## AP5Z1 Adaptor related protein complex 5 subunit zeta 1 in Chlorocebus sabaeus

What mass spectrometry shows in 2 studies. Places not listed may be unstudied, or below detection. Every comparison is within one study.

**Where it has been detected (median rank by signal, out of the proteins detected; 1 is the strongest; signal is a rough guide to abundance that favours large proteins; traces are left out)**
• Vero E6 cells  rank 2400 of 4000 (1 study)
• Vero E6 cells (Chlorocebus sabaeus with Severe acute respiratory syndrome coronavirus 2)  rank 2900 of 4300 (1 study)
• COS-7 cells  rank 4900 of 7900 (1 study)